PA2793 (Lipoprotein), Pseudomonas aeruginosa [Q9I050]

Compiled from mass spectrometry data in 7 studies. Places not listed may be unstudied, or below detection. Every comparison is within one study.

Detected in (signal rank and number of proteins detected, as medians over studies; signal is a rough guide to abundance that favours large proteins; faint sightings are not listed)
- cultured cells (Pseudomonas aeruginosa with Pseudomonas phage WCHPA-P1): no. 1400 of 3400 (1 study)
- cultured cells: no. 1700 of 3500 (6 studies, 1200 to 2100)
- cultured cells (Pseudomonas aeruginosa with Pseudomonas phage phiKZ): no. 2000 of 3300 (1 study)

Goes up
- Pseudomonas aeruginosa clinical isolate LESB58 grown in cation-adjusted Mueller-Hinton broth; carbenicillin (4 h) vs untreated 4 h control: 4.4-fold (n=4)

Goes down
- Pseudomonas aeruginosa clinical isolate LESB58 grown in cation-adjusted Mueller-Hinton broth; hydrogen peroxide (2 h) vs untreated 2 h control: 1.7-fold (n=4)
- Pseudomonas aeruginosa cultured in LB medium to early stationary phase; oxaborole-resistant mutant 5 vs wild type: 2.4-fold (n=4)
- Pseudomonas aeruginosa cultured in LB medium to early stationary phase; oxaborole-resistant mutant 7 vs wild type: 3.4-fold (n=4)
- Pseudomonas aeruginosa cultured in LB medium to early stationary phase; oxaborole-resistant mutant 10 vs wild type: 1.5-fold (n=4)
- Pseudomonas aeruginosa cultured in LB medium to early stationary phase; oxaborole-resistant mutant 11 vs wild type: 1.9-fold (n=4)